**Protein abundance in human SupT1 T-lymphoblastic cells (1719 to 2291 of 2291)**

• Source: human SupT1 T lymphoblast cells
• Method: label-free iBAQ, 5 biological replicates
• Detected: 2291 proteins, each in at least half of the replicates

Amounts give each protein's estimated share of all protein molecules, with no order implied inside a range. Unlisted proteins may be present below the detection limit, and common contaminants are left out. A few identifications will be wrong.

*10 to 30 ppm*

| Gene | Accession |
| --- | --- |
| ADPRS | Q9NX46 |
| ALKBH5 | Q6P6C2 |
| AP2B1 | P63010 |
| AP3M1 | Q9Y2T2 |
| ARHGEF7 | Q14155 |
| ARMT1 | Q9H993 |
| ASMTL | O95671 |
| ATP6V1E1 | P36543 |
| ATXN3 | P54252 |
| AURKB | Q96GD4 |
| BCL11B | Q9C0K0 |
| CAB39 | Q9Y376 |
| CCDC12 | Q8WUD4 |
| CFAP20 | Q9Y6A4 |
| CHAF1B | Q13112 |
| CHMP6 | Q96FZ7 |
| CKAP2 | Q8WWK9 |
| CNOT1 | A5YKK6 |
| CNOT2 | Q9NZN8 |
| COASY | Q13057 |
| COMT | P21964 |
| CPOX | P36551 |
| CTCF | P49711 |
| CTNNBL1 | Q8WYA6 |
| CTR9 | Q6PD62 |
| CUL4B | Q13620 |
| CWF19L1 | Q69YN2 |
| EIF2B3 | Q9NR50 |
| EIF2B4 | Q9UI10 |
| EIF4A2 | Q14240 |
| EML4 | Q9HC35 |
| ERAP1 | Q9NZ08 |
| ERAP2 | Q6P179 |
| ETHE1 | O95571 |
| ETS1 | P14921 |
| EXOSC5 | Q9NQT4 |
| FLII | Q13045 |
| FNTA | P49354 |
| GABPA | Q06546 |
| GFUS | Q13630 |
| GINS1 | Q14691 |
| GINS3 | Q9BRX5 |
| GMDS | O60547 |
| GORASP2 | Q9H8Y8 |
| GPALPP1 | Q8IXQ4 |
| GSDMD | P57764 |
| HBS1L | Q9Y450 |
| HCCS | P53701 |
| HIRIP3 | Q9BW71 |
| HSP90AB4P | Q58FF6 |
| HSPA14 | Q0VDF9 |
| HUWE1 | Q7Z6Z7 |
| IARS2 | Q9NSE4 |
| IGF2R | P11717 |
| INCENP | Q9NQS7 |
| IST1 | P53990 |
| ITGB2 | P05107 |
| KIF4A | O95239 |
| KRI1 | Q8N9T8 |
| KTN1 | Q86UP2 |
| LDB1/LDB2 | Q86U70 |
| LEMD2 | Q8NC56 |
| LNPEP | Q9UIQ6 |
| LYPLAL1 | Q5VWZ2 |
| MOB4 | Q9Y3A3 |
| MRE11 | P49959 |
| MRPL37 | Q9BZE1 |
| MRPL9 | Q9BYD2 |
| NAXE | Q8NCW5 |
| NCKAP1L | P55160 |
| NCLN | Q969V3 |
| NIF3L1 | Q9GZT8 |
| NIP7 | Q9Y221 |
| NOC2L | Q9Y3T9 |
| NOC4L | Q9BVI4 |
| NOL11 | Q9H8H0 |
| NRBP1 | Q9UHY1 |
| NRDC | O43847 |
| NUDCD1 | Q96RS6 |
| NUP107 | P57740 |
| NUP205 | Q92621 |
| NUP98 | P52948 |
| NUSAP1 | Q9BXS6 |
| OGT | O15294 |
| PAPOLA | P51003 |
| PKN1 | Q16512 |
| PLCG1 | P19174 |
| PMPCB | O75439 |
| PMVK | Q15126 |
| POGZ | Q7Z3K3 |
| PPIE | Q9UNP9 |
| PPP6R3 | Q5H9R7 |
| PRIM2 | P49643 |
| PRKCA | P17252 |
| PRPSAP1 | Q14558 |
| QNG1 | Q5T6V5 |
| QRICH1 | Q2TAL8 |
| QTRT1 | Q9BXR0 |
| RANBP3 | Q9H6Z4 |
| RBM33 | Q96EV2 |
| RFTN1 | Q14699 |
| RNF20 | Q5VTR2 |
| RNMT | O43148 |
| RRP1 | P56182 |
| RRS1 | Q15050 |
| RUNX3 | Q13761 |
| SEC23IP | Q9Y6Y8 |
| SEC63 | Q9UGP8 |
| SERPINH1 | P50454 |
| SH3GLB1 | Q9Y371 |
| SIN3A | Q96ST3 |
| SLC1A5 | Q15758 |
| SMARCD1 | Q96GM5 |
| SMARCD2 | Q92925 |
| SNX6 | Q9UNH7 |
| SSBP3 | Q9BWW4 |
| STAT5B/STAT5A | P51692 |
| STRBP | Q96SI9 |
| STRN | O43815 |
| SUGP2 | Q8IX01 |
| SYAP1 | Q96A49 |
| TACC3 | Q9Y6A5 |
| TBRG4 | Q969Z0 |
| TNPO3 | Q9Y5L0 |
| TXLNA | P40222 |
| UBA5 | Q9GZZ9 |
| UNG | P13051 |
| VAPB | O95292 |
| WDR33 | Q9C0J8 |
| WDR36 | Q8NI36 |
| XRCC1 | P18887 |
| YLPM1 | P49750 |
| YRDC | Q86U90 |
| YTHDC1 | Q96MU7 |
| ZC3H4 | Q9UPT8 |
| ZFR | Q96KR1 |

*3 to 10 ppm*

| Symbol | Accession |
| --- | --- |
| AAAS | Q9NRG9 |
| AARSD1 | Q9BTE6 |
| ABRAXAS2 | Q15018 |
| ACADSB | P45954 |
| ACBD3 | Q9H3P7 |
| ACSF3 | Q4G176 |
| ADNP | Q9H2P0 |
| AGO2/AGO1 | Q9UKV8 |
| AHCYL2/AHCYL1 | Q96HN2 |
| ANKHD1/ANKRD17 | Q8IWZ3 |
| AP2A2 | O94973 |
| AP3B1 | O00203 |
| AQR | O60306 |
| ARFGAP1 | Q8N6T3 |
| ARFGAP3 | Q9NP61 |
| ARHGEF2 | Q92974 |
| ARL6IP4 | Q66PJ3 |
| ARMCX3 | Q9UH62 |
| ARPC1A | Q92747 |
| ARRB2 | P32121 |
| ASCC1 | Q8N9N2 |
| ATAD2 | Q6PL18 |
| ATG4B | Q9Y4P1 |
| ATP6V1H | Q9UI12 |
| AUP1 | Q9Y679 |
| BCCIP | Q9P287 |
| BCKDHA | P12694 |
| BID | P55957 |
| BRD2 | P25440 |
| BRD3 | Q15059 |
| C2orf49 | Q9BVC5 |
| C8orf82 | Q6P1X6 |
| CBL | P22681 |
| CCZ1/CCZ1B | P86791 |
| CD38 | P28907 |
| CD5 | P06127 |
| CD82 | P27701 |
| CDC45 | O75419 |
| CDC73 | Q6P1J9 |
| CDCA7L | Q96GN5 |
| CDK5RAP3 | Q96JB5 |
| CDS2 | O95674 |
| CEBPZ | Q03701 |
| CHAF1A | Q13111 |
| CHAMP1 | Q96JM3 |
| CIAO1 | O76071 |
| CLPB | Q9H078 |
| CLPX | O76031 |
| CMTR1 | Q8N1G2 |
| CORO7 | P57737 |
| CPSF2 | Q9P2I0 |
| CPVL | Q9H3G5 |
| CRNKL1 | Q9BZJ0 |
| CROCC | Q5TZA2 |
| CSNK1A1 | P48729 |
| CTTN | Q14247 |
| CUL1 | Q13616 |
| CUL2 | Q13617 |
| CUL3 | Q13618 |
| DARS2 | Q6PI48 |
| DBR1 | Q9UK59 |
| DDX27 | Q96GQ7 |
| DDX50 | Q9BQ39 |
| DDX51 | Q8N8A6 |
| DEF6/DNAI7 | Q9H4E7 |
| DHCR24 | Q15392 |
| DHX30 | Q7L2E3 |
| DNAJC2 | Q99543 |
| DNTTIP2 | Q5QJE6 |
| DOCK8 | Q8NF50 |
| EDC3 | Q96F86 |
| EIF2B5 | Q13144 |
| ELP2 | Q6IA86 |
| EPB41 | P11171 |
| EPB41L2 | O43491 |
| EPS15L1 | Q9UBC2 |
| FANCI | Q9NVI1 |
| FLYWCH2 | Q96CP2 |
| FTO | Q9C0B1 |
| FXR2 | P51116 |
| GALNT2 | Q10471 |
| GBF1 | Q92538 |
| GEMIN5 | Q8TEQ6 |
| GLYR1 | Q49A26 |
| GNL3L | Q9NVN8 |
| GPKOW | Q92917 |
| GRIPAP1 | Q4V328 |
| GRK2/GRK3 | P25098 |
| GSK3B | P49841 |
| HDAC4 | P56524 |
| HDLBP | Q00341 |
| HEATR1 | Q9H583 |
| HELLS | Q9NRZ9 |
| HEXA | P06865 |
| HEXB | P07686 |
| HEXIM1 | O94992 |
| HGH1 | Q9BTY7 |
| HGS | O14964 |
| HMG20A | Q9NP66 |
| HPF1 | Q9NWY4 |
| HSD17B8 | Q92506 |
| HSPA1B/HSPA1A | P0DMV9 |
| HTATSF1 | O43719 |
| IGBP1 | P78318 |
| ILKAP | Q9H0C8 |
| INPP5D | Q92835 |
| IVD | P26440 |
| KAT7 | O95251 |
| KAT8 | Q9H7Z6 |
| KDM1A | O60341 |
| KDM3B | Q7LBC6 |
| KIF22 | Q14807 |
| KIF23 | Q02241 |
| KIFBP | Q96EK5 |
| KIFC1 | Q9BW19 |
| KYAT3 | Q6YP21 |
| LARP4B | Q92615 |
| LAS1L | Q9Y4W2 |
| LCLAT1 | Q6UWP7 |
| LEO1 | Q8WVC0 |
| LIG3 | P49916 |
| LRRC58 | Q96CX6 |
| MAGED2 | Q9UNF1 |
| MAP1A | P78559 |
| MAP2K2 | P36507 |
| MAPK14 | Q16539 |
| MAPK3 | P27361 |
| MBD3 | O95983 |
| MECP2 | P51608 |
| MED17 | Q9NVC6 |
| MEMO1 | Q9Y316 |
| MESD | Q14696 |
| METTL1 | Q9UBP6 |
| MFAP1 | P55081 |
| MMS19 | Q96T76 |
| MORF4L1 | Q9UBU8 |
| MOV10 | Q9HCE1 |
| MPHOSPH10 | O00566 |
| MRI1 | Q9BV20 |
| MRPL1 | Q9BYD6 |
| MRPL3 | P09001 |
| MRPS18B | Q9Y676 |
| MRPS35 | P82673 |
| MTA1 | Q13330 |
| MTFP1 | Q9UDX5 |
| MTHFD1L | Q6UB35 |
| MTX1 | Q13505 |
| MTX2 | O75431 |
| MYH14 | Q7Z406 |
| NAA25 | Q14CX7 |
| NADK2 | Q4G0N4 |
| NCK1 | P16333 |
| NEDD4/NEDD4L | P46934 |
| NEK9 | Q8TD19 |
| NELFA | Q9H3P2 |
| NELFB | Q8WX92 |
| NELFE | P18615 |
| NIPSNAP2 | O75323 |
| NIT1 | Q86X76 |
| NMD3 | Q96D46 |
| NOC3L | Q8WTT2 |
| NOMO2/NOMO1/NOMO3 | Q5JPE7 |
| NOP14 | P78316 |
| NOP16 | Q9Y3C1 |
| NPLOC4 | Q8TAT6 |
| NPM3 | O75607 |
| NR3C1 | P04150 |
| NUBP1 | P53384 |
| NUBP2 | Q9Y5Y2 |
| NUP133 | Q8WUM0 |
| NUP153 | P49790 |
| NUP160 | Q12769 |
| NUP214 | P35658 |
| NXF1 | Q9UBU9 |
| OGFOD1 | Q8N543 |
| OPA1 | O60313 |
| OSBPL8 | Q9BZF1 |
| P4HA1 | P13674 |
| PACSIN2 | Q9UNF0 |
| PAFAH1B2 | P68402 |
| PARN | O95453 |
| PBRM1 | Q86U86 |
| PDCD2L | Q9BRP1 |
| PLK1 | P53350 |
| PLS1 | Q14651 |
| POLDIP2 | Q9Y2S7 |
| POLR2C | P19387 |
| POLR2G | P62487 |
| POLR2I | P36954 |
| PPHLN1 | Q8NEY8 |
| PPIL3 | Q9H2H8 |
| PPP2R5C | Q13362 |
| PPP2R5E | Q16537 |
| PPP4R3A | Q6IN85 |
| PPP6C | O00743 |
| PREP | P48147 |
| PRIM1 | P49642 |
| PRPF3 | O43395 |
| PRPSAP2 | O60256 |
| PRRC2A | P48634 |
| PRUNE1 | Q86TP1 |
| PTGES2 | Q9H7Z7 |
| PTK7 | Q13308 |
| PTPN11 | Q06124 |
| PUS1 | Q9Y606 |
| PUS7 | Q96PZ0 |
| PWP2 | Q15269 |
| RAB3GAP1 | Q15042 |
| RAB3GAP2 | Q9H2M9 |
| RAB5A | P20339 |
| RAB5B | P61020 |
| RAD50 | Q92878 |
| RANBP2 | P49792 |
| RASAL3 | Q86YV0 |
| RBBP5 | Q15291 |
| RBM15 | Q96T37 |
| RBM28 | Q9NW13 |
| RBM34 | P42696 |
| RCL1 | Q9Y2P8 |
| REPS1 | Q96D71 |
| RFC1 | P35251 |
| RMDN1 | Q96DB5 |
| RNF114 | Q9Y508 |
| RNF126 | Q9BV68 |
| RNF181 | Q9P0P0 |
| RNF40 | O75150 |
| RPRD1A | Q96P16 |
| RPRD2 | Q5VT52 |
| RPS6KA3 | P51812 |
| RRAGC/RRAGD | Q9HB90 |
| RRP12 | Q5JTH9 |
| RSU1 | Q15404 |
| RTCA | O00442 |
| RTF1 | Q92541 |
| RUFY1 | Q96T51 |
| RUNX1 | Q01196 |
| SAAL1 | Q96ER3 |
| SCML2 | Q9UQR0 |
| SDE2 | Q6IQ49 |
| SEC16A | O15027 |
| SEC24B | O95487 |
| SEH1L | Q96EE3 |
| SEPTIN8 | Q92599 |
| SFSWAP | Q12872 |
| SH3GL1/SH3GL2 | Q99961 |
| SLC16A1 | P53985 |
| SLC25A12 | O75746 |
| SLC25A20 | O43772 |
| SLC30A7 | Q8NEW0 |
| SMCHD1 | A6NHR9 |
| SMPD3 | Q9NY59 |
| SPTLC1 | O15269 |
| SRA1 | Q9HD15 |
| SRPK1 | Q96SB4 |
| STAMBP | O95630 |
| STAT3 | P40763 |
| STRN4 | Q9NRL3 |
| SUPT6H | Q7KZ85 |
| SURF6 | O75683 |
| SUZ12 | Q15022 |
| SYNE1 | Q8NF91 |
| TACO1 | Q9BSH4 |
| TBC1D5 | Q92609 |
| TBCD | Q9BTW9 |
| TBCE | Q15813 |
| TBL2 | Q9Y4P3 |
| TCF12 | Q99081 |
| TFIP11 | Q9UBB9 |
| THOC1 | Q96FV9 |
| THOC2 | Q8NI27 |
| THOC5 | Q13769 |
| TIMM17B | O60830 |
| TMED4 | Q7Z7H5 |
| TMEM209 | Q96SK2 |
| TMEM43 | Q9BTV4 |
| TP53 | P04637 |
| TP53BP1 | Q12888 |
| TPP1 | O14773 |
| TRIP13 | Q15645 |
| TRMT1 | Q9NXH9 |
| TRMT2A | Q8IZ69 |
| TRMT5 | Q32P41 |
| TRNT1 | Q96Q11 |
| TSC22D4 | Q9Y3Q8 |
| TSR1 | Q2NL82 |
| TUBB2A/TUBB2B | Q13885 |
| TUBGCP3 | Q96CW5 |
| UBA3 | Q8TBC4 |
| UBAP2 | Q5T6F2 |
| UBE2O | Q9C0C9 |
| UBE4A | Q14139 |
| UNC119B | A6NIH7 |
| UNC45A | Q9H3U1 |
| UPF3B | Q9BZI7 |
| UTP14A | Q9BVJ6 |
| VASP | P50552 |
| VAV1 | P15498 |
| WDHD1 | O75717 |
| WDR3 | Q9UNX4 |
| WDR43 | Q15061 |
| WDR48 | Q8TAF3 |
| WDR75 | Q8IWA0 |
| WDR76 | Q9H967 |
| WNK1 | Q9H4A3 |
| WRNIP1 | Q96S55 |
| XAB2 | Q9HCS7 |
| XPNPEP1 | Q9NQW7 |
| ZC3H14 | Q6PJT7 |
| ZC3H18 | Q86VM9 |
| ZFP91 | Q96JP5 |
| ZNF320/ZNF761/ZNF91/… | A2RRD8 |
| ZNF512 | Q96ME7 |
| ZNF622 | Q969S3 |

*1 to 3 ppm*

| Symbol | Accession |
| --- | --- |
| AAK1 | Q2M2I8 |
| AAMP | Q13685 |
| AARS2 | Q5JTZ9 |
| ACACA/ACACB | Q13085 |
| ACO1 | P21399 |
| AHNAK2 | Q8IVF2 |
| AP3D1 | O14617 |
| BAZ1A | Q9NRL2 |
| CCDC9 | Q9Y3X0 |
| CDC20 | Q12834 |
| CEP170 | Q5SW79 |
| CHD1 | O14646 |
| CLASP2 | O75122 |
| CLPTM1 | O96005 |
| CLUH | O75153 |
| CPT1A | P50416 |
| CWC22 | Q9HCG8 |
| DCAF1 | Q9Y4B6 |
| DCUN1D5 | Q9BTE7 |
| DDX54 | Q8TDD1 |
| DGCR8 | Q8WYQ5 |
| DHX8 | Q14562 |
| ECI1 | P42126 |
| EHD1 | Q9H4M9 |
| ELMO2 | Q96JJ3 |
| ESF1 | Q9H501 |
| FANCD2 | Q9BXW9 |
| FKBP15 | Q5T1M5 |
| FMNL1 | O95466 |
| GAPVD1 | Q14C86 |
| GIGYF2 | Q6Y7W6 |
| GLG1 | Q92896 |
| GTF3C4 | Q9UKN8 |
| HECTD3 | Q5T447 |
| HLA-A | P04439 |
| HLTF | Q14527 |
| IKZF3 | Q9UKT9 |
| INTS3 | Q68E01 |
| IRAG2 | Q12912 |
| IRF2BP1 | Q8IU81 |
| MAN2A1 | Q16706 |
| MAP1S | Q66K74 |
| MAP4K4 | O95819 |
| MDC1 | Q14676 |
| MPHOSPH8 | Q99549 |
| MRPS27 | Q92552 |
| MRPS9 | P82933 |
| MYO18A | Q92614 |
| NCDN | Q9UBB6 |
| NEDD1 | Q8NHV4 |
| NEMF | O60524 |
| NSD2 | O96028 |
| NSUN5 | Q96P11 |
| NT5C2 | P49902 |
| NUP188 | Q5SRE5 |
| OSBPL11 | Q9BXB4 |
| PANK4 | Q9NVE7 |
| PCM1 | Q15154 |
| PDCD11 | Q14690 |
| PDK3 | Q15120 |
| PDXDC1 | Q6P996 |
| PGM2L1 | Q6PCE3 |
| PHF8 | Q9UPP1 |
| PHIP | Q8WWQ0 |
| PLCL1 | Q15111 |
| PMPCA | Q10713 |
| PPP1R10 | Q96QC0 |
| PRRC2C | Q9Y520 |
| PUM1 | Q14671 |
| RABGGTA | Q92696 |
| RBM12B | Q8IXT5 |
| RBM27 | Q9P2N5 |
| RBM5 | P52756 |
| RIF1 | Q5UIP0 |
| SEMA7A | O75326 |
| SLK | Q9H2G2 |
| SRPK2 | P78362 |
| STAU2 | Q9NUL3 |
| STIM1 | Q13586 |
| TBC1D10B | Q4KMP7 |
| TEX10 | Q9NXF1 |
| TMX3 | Q96JJ7 |
| TOX4 | O94842 |
| TPM4/TPM2 | P67936 |
| TRAFD1 | O14545 |
| TRIM24 | O15164 |
| TRIP12 | Q14669 |
| TRMT1L | Q7Z2T5 |
| UBR4 | Q5T4S7 |
| USP19 | O94966 |
| USP9X | Q93008 |
| VPS51 | Q9UID3 |
| WAPL | Q7Z5K2 |
| ZC3HC1 | Q86WB0 |
| ZMYM4 | Q5VZL5 |
| ZNF148 | Q9UQR1 |
| ZPR1 | O75312 |
| ZW10 | O43264 |

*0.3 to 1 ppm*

| Gene name | Accession |
| --- | --- |
| CLASP1 | Q7Z460 |
| DHX16 | O60231 |
| ECPAS | Q5VYK3 |
| GPATCH8 | Q9UKJ3 |
| GPHN | Q9NQX3 |
| INTS1 | Q8N201 |
| KNTC1 | P50748 |
| MDN1 | Q9NU22 |
| MED1 | Q15648 |
| NOTCH3 | Q9UM47 |
| PELO | Q9BRX2 |
| POLG | P54098 |
| SBNO1/SBNO2 | A3KN83 |
| TLE3 | Q04726 |
| TRIM33 | Q9UPN9 |
| TXLNG | Q9NUQ3 |
| VCL | P18206 |
| VCPIP1 | Q96JH7 |
| WASHC2C/WASHC2A | Q9Y4E1 |
| XRN1 | Q8IZH2 |

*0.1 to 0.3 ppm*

| Gene name | Accession |
| --- | --- |
| BOD1L1 | Q8NFC6 |
| DIAPH1 | O60610 |
| ITPR2 | Q14571 |
| MACF1 | Q9UPN3 |
| TTN | Q8WZ42 |

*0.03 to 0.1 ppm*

| Gene | Accession |
| --- | --- |
| UPF2 | Q9HAU5 |